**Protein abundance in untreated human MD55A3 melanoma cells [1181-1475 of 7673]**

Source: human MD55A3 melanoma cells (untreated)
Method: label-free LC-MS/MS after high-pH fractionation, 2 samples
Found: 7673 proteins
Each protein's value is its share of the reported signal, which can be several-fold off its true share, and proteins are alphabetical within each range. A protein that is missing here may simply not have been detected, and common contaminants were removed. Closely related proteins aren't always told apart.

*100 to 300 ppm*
AARS2 Alanine--tRNA ligase, mitochondrial
AATF Protein AATF
ALDH9A1 4-trimethylaminobutyraldehyde dehydrogenase
AMPD2 AMP deaminase 2
BUD31 Protein BUD31 homolog
COX5B Cytochrome c oxidase subunit 5B, mitochondrial
ESYT1 Extended synaptotagmin-1
GAS7 Growth arrest-specific protein 7
GTF3C1 General transcription factor 3C polypeptide 1
HMGN2 Non-histone chromosomal protein HMG-17
IMPDH1 Inosine-5'-monophosphate dehydrogenase 1
LAMB2 Laminin subunit beta-2
MAN2B1 Lysosomal alpha-mannosidase
MRPL39 Large ribosomal subunit protein mL39
MRPL45 Large ribosomal subunit protein mL45
MSH2 DNA mismatch repair protein Msh2
NACA Nascent polypeptide-associated complex subunit alpha, muscle-specific form
NAT10 RNA cytidine acetyltransferase
PFDN5 Prefoldin subunit 5
PITRM1 Presequence protease, mitochondrial
POLR2B DNA-directed RNA polymerase II subunit RPB2
RAD23B UV excision repair protein RAD23 homolog B
RBM15 RNA-binding protein 15
RBM26 RNA-binding protein 26
RPS10 Small ribosomal subunit protein eS10
SEC16A Protein transport protein Sec16A
SLC25A3 Solute carrier family 25 member 3
THBS1 Thrombospondin-1
THOP1 Thimet oligopeptidase
WTAP Pre-mRNA-splicing regulator WTAP
ZNRD2 Protein ZNRD2

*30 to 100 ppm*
ABCE1 ATP-binding cassette sub-family E member 1
ABCF2 ATP-binding cassette sub-family F member 2
ABI2 Abl interactor 2
ACADVL Very long-chain specific acyl-CoA dehydrogenase, mitochondrial
ACAT2 Acetyl-CoA acetyltransferase, cytosolic
ACOT13 Acyl-coenzyme A thioesterase 13
ADRM1 Proteasomal ubiquitin receptor ADRM1
AFDN Afadin
AGK Acylglycerol kinase, mitochondrial
AGPS Alkyldihydroxyacetonephosphate synthase, peroxisomal
AKR1A1 Aldo-keto reductase family 1 member A1
ALDH16A1 Aldehyde dehydrogenase family 16 member A1
ANP32B Acidic leucine-rich nuclear phosphoprotein 32 family member B
AP2M1 AP-2 complex subunit mu
APEX1 DNA repair nuclease/redox regulator APEX1
ARHGAP35 Rho GTPase-activating protein 35
ARL6IP4 ADP-ribosylation factor-like protein 6-interacting protein 4
ARMC6 Armadillo repeat-containing protein 6
ARPC2 Actin-related protein 2/3 complex subunit 2
ASNS Asparagine synthetase [glutamine-hydrolyzing]
ATG3 Ubiquitin-like-conjugating enzyme ATG3
ATP2B1 Plasma membrane calcium-transporting ATPase 1
ATP5F1E ATP synthase F(1) complex subunit epsilon, mitochondrial
BANF1 Barrier-to-autointegration factor
BCKDHA 2-oxoisovalerate dehydrogenase subunit alpha, mitochondrial
BICD2 Protein bicaudal D homolog 2
BMS1 Ribosome biogenesis protein BMS1 homolog
BRD2 Bromodomain-containing protein 2
BRK1 Protein BRICK1
BZW1 eIF5-mimic protein 2
CADM4 Cell adhesion molecule 4
CAMK2D Calcium/calmodulin-dependent protein kinase type II subunit delta
CAPN2 Calpain-2 catalytic subunit
CARM1 Histone-arginine methyltransferase CARM1
CAST Calpastatin
CBS Cystathionine beta-synthase
CCDC47 PAT complex subunit CCDC47
CCDC50 Coiled-coil domain-containing protein 50
CCDC88A Girdin
CDC42BPA Serine/threonine-protein kinase MRCK alpha
CDC42EP4 Cdc42 effector protein 4
CDK6 Cyclin-dependent kinase 6
CEMIP2 Cell surface hyaluronidase CEMIP2
CERT1 Ceramide transfer protein
CFAP410 Cilia- and flagella-associated protein 410
CHD1 Chromodomain-helicase-DNA-binding protein 1
CHMP1A Charged multivesicular body protein 1a
CHMP4B Charged multivesicular body protein 4b
CHMP5 Charged multivesicular body protein 5
CIAO1 Probable cytosolic iron-sulfur protein assembly protein CIAO1
CKS1B Cyclin-dependent kinases regulatory subunit 1
CLIP1 CAP-Gly domain-containing linker protein 1
CLPX ATP-dependent clpX-like chaperone, mitochondrial
COBLL1 Cordon-bleu protein-like 1
COMT Catechol O-methyltransferase
CPSF2 Cleavage and polyadenylation specificity factor subunit 2
CRKL Crk-like protein
CRYZ Quinone oxidoreductase
CTNNBL1 Beta-catenin-like protein 1
CUL1 Cullin-1
CYTH2 Cytohesin-2
DCAF13 DDB1- and CUL4-associated factor 13
DDB1 DNA damage-binding protein 1
DDI2 Protein DDI1 homolog 2
DDX18 ATP-dependent RNA helicase DDX18
DDX24 ATP-dependent RNA helicase DDX24
DHX30 ATP-dependent RNA helicase DHX30
DIS3 Exosome complex exonuclease RRP44
DNAJC10 DnaJ homolog subfamily C member 10
DNM2 Dynamin-2
DNPEP Aspartyl aminopeptidase
DNTTIP2 Deoxynucleotidyltransferase terminal-interacting protein 2
DPY30 Protein dpy-30 homolog
DYNC1LI2 Cytoplasmic dynein 1 light intermediate chain 2
ECI1 Enoyl-CoA delta isomerase 1, mitochondrial
EDF1 Endothelial differentiation-related factor 1
EIF2B3 Translation initiation factor eIF2B subunit gamma
EIF3K Eukaryotic translation initiation factor 3 subunit K
EIF4G3 Eukaryotic translation initiation factor 4 gamma 3
EMD Emerin
EMG1 Ribosomal RNA small subunit methyltransferase NEP1
ETF1 Eukaryotic peptide chain release factor subunit 1
EXOSC3 Exosome complex component RRP40
EXOSC4 Exosome complex component RRP41
FAM120A Constitutive coactivator of PPAR-gamma-like protein 1
FAM98B Protein FAM98B
FDPS Farnesyl pyrophosphate synthase
FHL2 Four and a half LIM domains protein 2
FIP1L1 Pre-mRNA 3'-end-processing factor FIP1
GADD45GIP1 Large ribosomal subunit protein mL64
GALE UDP-glucose 4-epimerase
GAPVD1 GTPase-activating protein and VPS9 domain-containing protein 1
GATAD2A Transcriptional repressor p66-alpha
GGCT Gamma-glutamylcyclotransferase
GIT2 ARF GTPase-activating protein GIT2
GOLGA2 Golgin subfamily A member 2
GOLGA4 Golgin subfamily A member 4
GPHN Gephyrin
GRHPR Glyoxylate reductase/hydroxypyruvate reductase
GRPEL1 GrpE protein homolog 1, mitochondrial
GUK1 Guanylate kinase
H2BC26 Histone H2B type 3-B
HDAC1 Histone deacetylase 1
HIF1A Hypoxia-inducible factor 1-alpha
HSPA6 Heat shock 70 kDa protein 6
HSPG2 Basement membrane-specific heparan sulfate proteoglycan core protein
IDH3G Isocitrate dehydrogenase [NAD] subunit gamma, mitochondrial
ILK Scaffold protein ILK
IMP3 U3 small nucleolar ribonucleoprotein protein IMP3
INPP5F Phosphatidylinositide phosphatase SAC2
IPO5 Importin-5
ISYNA1 Inositol-3-phosphate synthase 1
ITGB3 Integrin beta-3
ITPA Inosine triphosphate pyrophosphatase
KIF2C Kinesin-like protein KIF2C
KIFC1 Kinesin-like protein KIFC1
KPNA4 Importin subunit alpha-3
LAMA4 Laminin subunit alpha-4
LEMD2 LEM domain-containing protein 2
LIG3 DNA ligase 3
LRRC40 Leucine-rich repeat-containing protein 40
LSM6 U6 snRNA-associated Sm-like protein LSm6
LYAR Cell growth-regulating nucleolar protein
M0QYT0 RRM domain-containing protein
MAGOHB Protein mago nashi homolog 2
MAP1B Microtubule-associated protein 1B
MAP2K2 Dual specificity mitogen-activated protein kinase kinase 2
MEMO1 Protein MEMO1
MFAP1 Microfibrillar-associated protein 1
MIA3 Transport and Golgi organization protein 1 homolog
MLF2 Myeloid leukemia factor 2
MRE11 Double-strand break repair protein MRE11
MRI1 Methylthioribose-1-phosphate isomerase
MRPL14 Large ribosomal subunit protein uL14m
MRPL15 Large ribosomal subunit protein uL15m
MRPL17 Large ribosomal subunit protein bL17m
MRPL2 Large ribosomal subunit protein uL2m
MRPL22 Large ribosomal subunit protein uL22m
MRPS22 Small ribosomal subunit protein mS22
MYBBP1A Myb-binding protein 1A
NAPA Alpha-soluble NSF attachment protein
NAPRT Nicotinate phosphoribosyltransferase
NCLN BOS complex subunit NCLN
NDRG1 Protein NDRG1
NDUFB4 NADH dehydrogenase [ubiquinone] 1 beta subcomplex subunit 4
NDUFB7 NADH dehydrogenase [ubiquinone] 1 beta subcomplex subunit 7
NEDD8 Ubiquitin-like protein NEDD8
NENF Neudesin
NFKB2 Nuclear factor NF-kappa-B p100 subunit
NFS1 Cysteine desulfurase
NHP2 H/ACA ribonucleoprotein complex subunit 2
NIBAN2 Protein Niban 2
NIFK MKI67 FHA domain-interacting nucleolar phosphoprotein
NIPSNAP1 Protein NipSnap homolog 1
NME4 Nucleoside diphosphate kinase, mitochondrial
NPLOC4 Nuclear protein localization protein 4 homolog
NSUN5 28S rRNA (cytosine-C(5))-methyltransferase
NUP107 Nuclear pore complex protein Nup107
NUP62 Nuclear pore glycoprotein p62
NUP98 Nuclear pore complex protein Nup98-Nup96
OCIAD1 OCIA domain-containing protein 1
OXSR1 Serine/threonine-protein kinase OSR1
PAM Peptidyl-glycine alpha-amidating monooxygenase
PCK2 Phosphoenolpyruvate carboxykinase [GTP], mitochondrial
PCM1 Pericentriolar material 1 protein
PDCD10 Programmed cell death protein 10
PDLIM1 PDZ and LIM domain protein 1
PDLIM7 PDZ and LIM domain protein 7
PDXDC1 Pyridoxal-dependent decarboxylase domain-containing protein 1
PFDN4 Prefoldin subunit 4
PFKL ATP-dependent 6-phosphofructokinase, liver type
PLBD2 Putative phospholipase B-like 2
PLCG1 1-phosphatidylinositol 4,5-bisphosphate phosphodiesterase gamma-1
PMM2 Phosphomannomutase 2
PMPCB Mitochondrial-processing peptidase subunit beta
POLE3 DNA polymerase epsilon subunit 3
POLR1E DNA-directed RNA polymerase I subunit RPA49
PPID Peptidyl-prolyl cis-trans isomerase D
PPIH Peptidyl-prolyl cis-trans isomerase H
PPP1R14B Protein phosphatase 1 regulatory subunit 14B
PPP1R7 Protein phosphatase 1 regulatory subunit 7
PRKAA1 5'-AMP-activated protein kinase catalytic subunit alpha-1
PRMT5 Protein arginine N-methyltransferase 5
PSAT1 Phosphoserine aminotransferase
PSMD5 26S proteasome non-ATPase regulatory subunit 5
PYM1 Partner of Y14 and mago
RAB34 Ras-related protein Rab-34
RAB5C Ras-related protein Rab-5C
RAD21 Double-strand-break repair protein rad21 homolog
RALA Ras-related protein Ral-A
RBM10 RNA-binding protein 10
RBM12 RNA-binding protein 12
RBM19 Probable RNA-binding protein 19
RBM34 RNA-binding protein 34
RBMS1 RNA-binding motif, single-stranded-interacting protein 1
RBX1 E3 ubiquitin-protein ligase RBX1
RFC2 Replication factor C subunit 2
RHOC Rho-related GTP-binding protein RhoC
RNMT mRNA cap guanine-N(7) methyltransferase
RPA1 Replication protein A 70 kDa DNA-binding subunit
RPA2 Replication protein A 32 kDa subunit
RPE Ribulose-phosphate 3-epimerase
RPS6KA1 Ribosomal protein S6 kinase alpha-1
RRP15 RRP15-like protein
SARS1 Serine--tRNA ligase, cytoplasmic
SCFD1 Sec1 family domain-containing protein 1
SCLY Selenocysteine lyase
SEC22B Vesicle-trafficking protein SEC22b
SEC62 Translocation protein SEC62
SFXN3 Sideroflexin-3
SH3GLB1 Endophilin-B1
SMAP Small acidic protein
SMU1 WD40 repeat-containing protein SMU1
SNRPA U1 small nuclear ribonucleoprotein A
SNX1 Sorting nexin-1
SNX12 Sorting nexin-12
SPARC SPARC
SPRY4 Protein sprouty homolog 4
SRP54 Signal recognition particle subunit SRP54
SRP72 Signal recognition particle subunit SRP72
SRPRB Signal recognition particle receptor subunit beta
SSH1 Protein phosphatase Slingshot homolog 1
SSU72 RNA polymerase II subunit A C-terminal domain phosphatase SSU72
STRBP Spermatid perinuclear RNA-binding protein
SUN2 SUN domain-containing protein 2
SUPT4H1 Transcription elongation factor SPT4
SYMPK Symplekin
SYNE2 Nesprin-2
TACO1 Translational activator of cytochrome c oxidase 1
TARS2 Threonine--tRNA ligase, mitochondrial
TBL2 Transducin beta-like protein 2
TBL3 Transducin beta-like protein 3
TFG Protein TFG
TFRC Transferrin receptor protein 1
TIMM9 Mitochondrial import inner membrane translocase subunit Tim9
TK1 Thymidine kinase, cytosolic
TMED10 Transmembrane emp24 domain-containing protein 10
TNKS1BP1 182 kDa tankyrase-1-binding protein
TPP1 Tripeptidyl-peptidase 1
TRIM25 E3 ubiquitin/ISG15 ligase TRIM25
TRIP12 E3 ubiquitin-protein ligase TRIP12
TRMT10C tRNA methyltransferase 10 homolog C
TSN Translin
TUBB4A Tubulin beta-4A chain
TWF1 Twinfilin-1
TXNDC17 Thioredoxin domain-containing protein 17
UBXN1 UBX domain-containing protein 1
UMPS Uridine 5'-monophosphate synthase
USP7 Ubiquitin carboxyl-terminal hydrolase 7
UTP18 U3 small nucleolar RNA-associated protein 18 homolog
VAMP3 Vesicle-associated membrane protein 3
VBP1 Prefoldin subunit 3
VPS4B Vacuolar protein sorting-associated protein 4B
WDR46 WD repeat-containing protein 46
XPC DNA repair protein complementing XP-C cells
YAP1 Transcriptional coactivator YAP1
YBX3 Y-box-binding protein 3
YME1L1 ATP-dependent zinc metalloprotease YME1L1
ZC3H14 Zinc finger CCCH domain-containing protein 14
ZC3H15 Zinc finger CCCH domain-containing protein 15
ZC3HAV1L Zinc finger CCCH-type antiviral protein 1-like
ZNF326 DBIRD complex subunit ZNF326
ZNF598 E3 ubiquitin-protein ligase ZNF598
ZNF622 Cytoplasmic 60S subunit biogenesis factor ZNF622